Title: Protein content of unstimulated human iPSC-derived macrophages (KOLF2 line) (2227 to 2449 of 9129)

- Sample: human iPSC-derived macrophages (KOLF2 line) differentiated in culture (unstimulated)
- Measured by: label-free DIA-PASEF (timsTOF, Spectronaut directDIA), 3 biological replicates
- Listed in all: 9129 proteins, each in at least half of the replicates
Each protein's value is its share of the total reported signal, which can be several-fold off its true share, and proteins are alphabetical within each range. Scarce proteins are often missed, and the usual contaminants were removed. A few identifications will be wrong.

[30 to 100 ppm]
symbol	protein
ABCC1	Multidrug resistance-associated protein 1
ABCC10	ATP-binding cassette sub-family C member 10
ABCD1	ATP-binding cassette sub-family D member 1
ABRAXAS2	BRISC complex subunit Abraxas 2
ACAP2	Arf-GAP with coiled-coil, ANK repeat and PH domain-containing protein 2
ACOT7	Cytosolic acyl coenzyme A thioester hydrolase
ACP3	Prostatic acid phosphatase
ADAM9	Disintegrin and metalloproteinase domain-containing protein 9
ADI1	Acireductone dioxygenase
ADK	Adenosine kinase
AGPAT5	1-acyl-sn-glycerol-3-phosphate acyltransferase epsilon
AGTRAP	Type-1 angiotensin II receptor-associated protein
AKR7A2	Aflatoxin B1 aldehyde reductase member 2
ALDH1B1	Aldehyde dehydrogenase X, mitochondrial
ALG1	Chitobiosyldiphosphodolichol beta-mannosyltransferase
APPL1	DCC-interacting protein 13-alpha
ARL6IP1	ADP-ribosylation factor-like protein 6-interacting protein 1
ATP6AP1	V-type proton ATPase subunit S1
ATP6V1D	V-type proton ATPase subunit D
BCKDHA	2-oxoisovalerate dehydrogenase subunit alpha, mitochondrial
BLMH	Bleomycin hydrolase
BMS1	Ribosome biogenesis protein BMS1 homolog
BROX	BRO1 domain-containing protein BROX
BZW2	eIF5-mimic protein 1
CACTIN	Splicing factor Cactin
CAPNS1	Calpain small subunit 1
CASP3	Caspase-3
CD276	CD276 antigen
CDKN2AIPNL	CDKN2AIP N-terminal-like protein
CELF1	CUGBP Elav-like family member 1
CEP350	Centrosome-associated protein 350
CFL2	Cofilin-2
CHCHD2	Coiled-coil-helix-coiled-coil-helix domain-containing protein 2
CHMP6	Charged multivesicular body protein 6
CMAS	N-acylneuraminate cytidylyltransferase
CMTM3	CKLF-like MARVEL transmembrane domain-containing protein 3
CNN2	Calponin-2
CNP	2',3'-cyclic-nucleotide 3'-phosphodiesterase
COL1A2	Collagen alpha-2(I) chain
COMMD1	COMM domain-containing protein 1
COPG2	Coatomer subunit gamma-2
COQ3	Ubiquinone biosynthesis O-methyltransferase, mitochondrial
COX11	Cytochrome c oxidase assembly protein COX11, mitochondrial
COX17	Cytochrome c oxidase copper chaperone
COX7A2L	Cytochrome c oxidase subunit 7A2-like, mitochondrial
CPSF7	Cleavage and polyadenylation specificity factor subunit 7
CRNKL1	Crooked neck-like protein 1
CRYL1	Lambda-crystallin homolog
CSTF3	Cleavage stimulation factor subunit 3
CTBP1	C-terminal-binding protein 1
DCTN3	Dynactin subunit 3
DDX18	ATP-dependent RNA helicase DDX18
DDX6	Probable ATP-dependent RNA helicase DDX6
DENND3	DENN domain-containing protein 3
DGKA	Diacylglycerol kinase alpha
DHX30	ATP-dependent RNA helicase DHX30
DICER1	Endoribonuclease Dicer
DMXL1	DmX-like protein 1
DMXL2	DmX-like protein 2
DNAJA3	DnaJ homolog subfamily A member 3, mitochondrial
DNMT1	DNA (cytosine-5)-methyltransferase 1
DYNLRB2	Dynein light chain roadblock-type 2
EARS2	Nondiscriminating glutamyl-tRNA synthetase EARS2, mitochondrial
EDC4	Enhancer of mRNA-decapping protein 4
ELOVL5	Very long chain fatty acid elongase 5
ENDOG	Endonuclease G, mitochondrial
ERGIC1	Endoplasmic reticulum-Golgi intermediate compartment protein 1
EXOC2	Exocyst complex component 2
GCSH	Glycine cleavage system H protein, mitochondrial
GFPT1	Glutamine--fructose-6-phosphate aminotransferase [isomerizing] 1
GGA2	ADP-ribosylation factor-binding protein GGA2
GNAI1	Guanine nucleotide-binding protein G(i) subunit alpha-1
GOLGA7	Golgin subfamily A member 7
GOLT1B	Vesicle transport protein GOT1B
GPX8	Probable glutathione peroxidase 8
GRAMD1A	Protein Aster-A
GRSF1	G-rich sequence factor 1
GSPT2	Eukaryotic peptide chain release factor GTP-binding subunit ERF3B
H6PD	GDH/6PGL endoplasmic bifunctional protein
HEATR1	HEAT repeat-containing protein 1
HECTD4	Probable E3 ubiquitin-protein ligase HECTD4
HGH1	Protein HGH1 homolog
HS2ST1	Heparan sulfate 2-O-sulfotransferase 1
HTT	Huntingtin
IAH1	Isoamyl acetate-hydrolyzing esterase 1 homolog
IDH3B	Isocitrate dehydrogenase [NAD] subunit beta, mitochondrial
IMPDH1	Inosine-5'-monophosphate dehydrogenase 1
IRF5	Interferon regulatory factor 5
KMO	Kynurenine 3-monooxygenase
LAMC1	Laminin subunit gamma-1
LAS1L	Ribosomal biogenesis protein LAS1L
LETM1	Mitochondrial proton/calcium exchanger protein
LILRB1	Leukocyte immunoglobulin-like receptor subfamily B member 1
LRMDA	Leucine-rich melanocyte differentiation-associated protein
LRRC8C	Volume-regulated anion channel subunit LRRC8C
LSM6	U6 snRNA-associated Sm-like protein LSm6
MAVS	Mitochondrial antiviral-signaling protein
MCM2	DNA replication licensing factor MCM2
MEA1	Male-enhanced antigen 1
METTL26	Methyltransferase-like 26
MRPL39	Large ribosomal subunit protein mL39
MRPL57	Large ribosomal subunit protein mL63
MRPL58	Large ribosomal subunit protein mL62
MRPS34	Small ribosomal subunit protein mS34
MRTO4	mRNA turnover protein 4 homolog
MVB12A	Multivesicular body subunit 12A
MX2	Interferon-induced GTP-binding protein Mx2
MYO10	Unconventional myosin-X
MZT1	Mitotic-spindle organizing protein 1
NDUFA2	NADH dehydrogenase [ubiquinone] 1 alpha subcomplex subunit 2
NDUFB3	NADH dehydrogenase [ubiquinone] 1 beta subcomplex subunit 3
NDUFB9	NADH dehydrogenase [ubiquinone] 1 beta subcomplex subunit 9
NDUFC2	NADH dehydrogenase [ubiquinone] 1 subunit C2
NELFE	Negative elongation factor E
NEMF	Ribosome quality control complex subunit NEMF
NFS1	Cysteine desulfurase
NT5E	5'-nucleotidase
NUBP2	Cytosolic Fe-S cluster assembly factor NUBP2
NUP107	Nuclear pore complex protein Nup107
ODR4	Protein odr-4 homolog
OLA1	Obg-like ATPase 1
OMA1	Metalloendopeptidase OMA1, mitochondrial
OSBP	Oxysterol-binding protein 1
OTUB1	Ubiquitin thioesterase OTUB1
PAXX	Protein PAXX
PCBD1	Pterin-4-alpha-carbinolamine dehydratase
PKN1	Serine/threonine-protein kinase N1
PLK1	Serine/threonine-protein kinase PLK1
PLSCR1	Phospholipid scramblase 1
PML	Protein PML
POLR2J	DNA-directed RNA polymerase II subunit RPB11-a
PPCDC	Phosphopantothenoylcysteine decarboxylase
PPOX	Protoporphyrinogen oxidase
PREP	Prolyl endopeptidase
PRIM1	DNA primase small subunit
PRKAR1B	cAMP-dependent protein kinase type I-beta regulatory subunit
PTGR1	Prostaglandin reductase 1
PTGR2	Prostaglandin reductase 2
PTRH1	Peptidyl-tRNA hydrolase
QRSL1	Glutamyl-tRNA(Gln) amidotransferase subunit A, mitochondrial
RABGGTA	Geranylgeranyl transferase type-2 subunit alpha
RANBP10	Ran-binding protein 10
RBBP4	Histone-binding protein RBBP4
RDH13	Retinol dehydrogenase 13
RELA	Transcription factor p65
RER1	Protein RER1
RFTN1	Raftlin
RGS10	Regulator of G-protein signaling 10
RIDA	2-iminobutanoate/2-iminopropanoate deaminase
RIT1	GTP-binding protein Rit1
RMND1	Required for meiotic nuclear division protein 1 homolog
RNASEH2C	Ribonuclease H2 subunit C
RPL29	Large ribosomal subunit protein eL29
RPL30	Large ribosomal subunit protein eL30
RPL37A	Large ribosomal subunit protein eL43
RPP25	Ribonuclease P protein subunit p25
RPS6KA3	Ribosomal protein S6 kinase alpha-3
SBF1	Myotubularin-related protein 5
SEPTIN6	Septin-6
SERPINB6	Serpin B6
SH3GLB1	Endophilin-B1
SIGLEC1	Sialoadhesin
SKIC2	Superkiller complex protein 2
SLC25A10	Mitochondrial dicarboxylate carrier
SLCO2B1	Solute carrier organic anion transporter family member 2B1
SLTM	SAFB-like transcription modulator
SMC4	Structural maintenance of chromosomes protein 4
SMCHD1	Structural maintenance of chromosomes flexible hinge domain-containing protein 1
SMN1	Survival motor neuron protein
SNRPD3	Small nuclear ribonucleoprotein Sm D3
SNW1	SNW domain-containing protein 1
SNX4	Sorting nexin-4
SON	Protein SON
SP140L	Nuclear body protein SP140-like protein
SPCS2	Signal peptidase complex subunit 2
SPTLC2	Serine palmitoyltransferase 2
SQLE	Squalene monooxygenase
SRD5A3	Polyprenal reductase
SRP54	Signal recognition particle subunit SRP54
SSU72	RNA polymerase II subunit A C-terminal domain phosphatase SSU72
ST8SIA4	CMP-N-acetylneuraminate-poly-alpha-2,8-sialyltransferase
STRN3	Striatin-3
STX18	Syntaxin-18
STX4	Syntaxin-4
STXBP1	Syntaxin-binding protein 1
SUGT1	Protein SGT1 homolog
SULT1A1	Sulfotransferase 1A1
SYNGR1	Synaptogyrin-1
TBC1D5	TBC1 domain family member 5
TBCA	Tubulin-specific chaperone A
TBCE	Tubulin-specific chaperone E
TBL3	Transducin beta-like protein 3
TFAM	Transcription factor A, mitochondrial
THBD	Thrombomodulin
THEM6	Protein THEM6
TIA1	Cytotoxic granule associated RNA binding protein TIA1
TIMM10B	Mitochondrial import inner membrane translocase subunit Tim10 B
TIMM8A	Mitochondrial import inner membrane translocase subunit Tim8 A
TK2	Thymidine kinase 2, mitochondrial
TKFC	Triokinase/FMN cyclase
TMED4	Transmembrane emp24 domain-containing protein 4
TMEM11	Transmembrane protein 11, mitochondrial
TMEM68	DGAT1/2-independent enzyme synthesizing storage lipids
TMLHE	Trimethyllysine dioxygenase, mitochondrial
TPD52L2	Tumor protein D54
TRAPPC4	Trafficking protein particle complex subunit 4
TRIM21	E3 ubiquitin-protein ligase TRIM21
TSPAN3	Tetraspanin-3
TSR1	Pre-rRNA-processing protein TSR1 homolog
TUBG1	Tubulin gamma-1 chain
UBE2D1	Ubiquitin-conjugating enzyme E2 D1
UCHL5	Ubiquitin carboxyl-terminal hydrolase isozyme L5
VAV1	Proto-oncogene vav
VPS4A	Vacuolar protein sorting-associated protein 4A
VPS8	Vacuolar protein sorting-associated protein 8 homolog
WDFY4	WD repeat- and FYVE domain-containing protein 4
WDR77	Methylosome protein WDR77
WFIKKN2	WAP, Kazal, immunoglobulin, Kunitz and NTR domain-containing protein 2
XAB2	Pre-mRNA-splicing factor SYF1
XPO7	Exportin-7
YKT6	Synaptobrevin homolog YKT6
YTHDC2	3'-5' RNA helicase YTHDC2
ZNF524	Zinc finger protein 524